== Sus scrofa Proteasomal ATPase associated factor 1 (PAAF1) ==

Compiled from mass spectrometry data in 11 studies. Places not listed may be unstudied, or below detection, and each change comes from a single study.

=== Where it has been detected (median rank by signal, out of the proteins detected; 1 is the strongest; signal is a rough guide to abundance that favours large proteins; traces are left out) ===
• fermented sausage (Sus scrofa with Lactococcus lactis): rank 890 of 1900 (1 study)
• pituitary gland: rank 2200 of 6400 (1 study)
• pancreas: rank 2400 of 6500 (2 studies, 1300 to 3400)
• lung: rank 2600 of 6100 (1 study)
• liver: rank 2500 of 5600 (1 study)
• stomach pylorus: rank 2100 of 3000 (1 study)
• longissimus dorsi muscle: rank 2700 of 5100 (1 study)
• granulosa cells: rank 2500 of 4300 (1 study)
• lung: rank 3000 of 4600 (1 study)
• pancreatic ductal organoids: rank 4100 of 8300 (1 study)